Compounds identified in traditional yerba mate (Ilex paraguariensis)

Yerba mate is made from the dried leaves of a South American holly and is brewed as a stimulant drink. A commercial traditional product was analysed by untargeted liquid chromatography–tandem mass spectrometry, and compounds were named by matching fragment spectra to reference libraries.

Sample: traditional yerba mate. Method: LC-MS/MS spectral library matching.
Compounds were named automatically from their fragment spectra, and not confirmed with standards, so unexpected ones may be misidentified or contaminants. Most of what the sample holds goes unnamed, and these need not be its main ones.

Chlorogenic acid; Phenylalanine; Theobromine; Tryptophan.

Chlorogenic acid, an ester of caffeic and quinic acids, is one of the best-known polyphenols of mate. Theobromine is a methylxanthine found alongside caffeine in this plant.